Title: Rattus norvegicus Pleckstrin homology domain-containing family G member 5 (Plekhg5)

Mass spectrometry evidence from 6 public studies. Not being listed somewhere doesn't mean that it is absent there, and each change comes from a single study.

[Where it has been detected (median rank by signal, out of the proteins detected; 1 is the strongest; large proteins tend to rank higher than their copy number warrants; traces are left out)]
- neurointermediate lobe of pituitary — #3100 of 7400 (2 studies, 2400 to 3800)
- hippocampus — #3400 of 8500 (2 studies, 2900 to 3900)
- INS-1E cells — #3900 of 10000 (1 study)
- frontal cortex — #4100 of 6700 (1 study)

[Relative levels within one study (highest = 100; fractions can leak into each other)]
- fractions of INS-1E cells: cytoplasm 100, whole 61, nucleus 60, membranes 35

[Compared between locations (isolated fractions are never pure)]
- membrane fraction vs total lysate [Rattus norvegicus INS-1E cells]: 2.1x lower (n=3)